**Proximity labelling of LPP (lipoma-preferred partner) in mouse pancreatic fibroblasts**

LPP is a zyxin-family LIM-domain protein that localises to focal adhesions and cell–cell contacts. It was fused to the biotin ligase BirA* and expressed in im-PSC-C2 mouse pancreatic fibroblasts, which were then labelled with biotin. Biotinylated proteins were captured with streptavidin and compared with those from cells expressing BirA* alone.

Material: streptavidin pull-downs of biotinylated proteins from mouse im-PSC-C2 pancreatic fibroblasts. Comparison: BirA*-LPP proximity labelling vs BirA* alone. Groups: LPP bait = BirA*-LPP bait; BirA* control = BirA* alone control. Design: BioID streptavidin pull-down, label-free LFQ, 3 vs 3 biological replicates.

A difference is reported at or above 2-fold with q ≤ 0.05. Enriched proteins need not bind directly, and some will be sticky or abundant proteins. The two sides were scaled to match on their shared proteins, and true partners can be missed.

Of 308 proteins tested, 69 were enriched.

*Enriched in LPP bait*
gene	factor	same_direction_in
Kank2	89×	3/3
Limd1	39×	3/3
Scrib	21×	3/3
Erbin	14×	3/3
Tjp2	14×	3/3
Micall2	14×	3/3
Tns3	13×	3/3
Tjp1	9.5×	3/3
Sec24b	9×	3/3
Tnrc6b	9×	3/3
Zyx	8.9×	3/3
Tln1	7.1×	3/3
Vcl	6.2×	3/3
Atxn2	5.8×	3/3
Q6PIU9	5.7×	3/3
Lpp	5.6×	3/3
Aak1	4.9×	3/3
Pdlim1	4.2×	3/3
Ranbp2	3.9×	3/3
Afdn	3.5×	3/3
Xrn1	3.5×	3/3
Shroom4	3.5×	3/3
Utrn	3.3×	3/3
Alms1	3.3×	3/3
Nup214	3.1×	3/3
Erc1	2.3×	3/3
Raph1	2.3×	3/3
Dvl2	2.3×	3/3
Pdlim5	2.2×	3/3
Prrc2b	2.2×	3/3
Ptpn23	2.2×	3/3
Sec16a	2.1×	3/3
Sipa1	2×	3/3

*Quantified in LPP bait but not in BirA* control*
gene	replicates_detected
Ppp2r3a	3/3
Bcar1	3/3
Arhgap31	3/3
Fblim1	3/3
Tns1	3/3
Dlg5	3/3
Lasp1	3/3
Sipa1l1	3/3
Trip6	3/3
Synj1	3/3
Tnrc6a	3/3
Sorbs1	3/3
Lats1	3/3
Phldb1	3/3
Trio	3/3
Ptk2	3/3
Vasp	3/3
Ctnna1	3/3
Arhgap21	3/3
Anks1a	3/3
Svil	3/3
Frmd4a	3/3
Arhgap32	3/3
Tanc1	3/3
Gak	3/3
Dok1	3/3
Fam91a1	3/3
Cct6a	3/3
Enah	3/3
Kntc1	3/3
Kif14	3/3
Tnrc6c	3/3
Apc	3/3
Cttnbp2nl	3/3
Ptpn21	3/3
Prag1	3/3

Zyxin, TRIP6, vinculin, talin-1, p130Cas and the LIM protein LIMD1 are enriched, as are the Hippo kinase LATS1 and junction-associated proteins such as scribble, erbin, ZO-1 and ZO-2. RNA-silencing and P-body factors (TNRC6A, TNRC6B, XRN1, ataxin-2) also appear, which fits reports of LIM-domain adhesion proteins shuttling to P-bodies.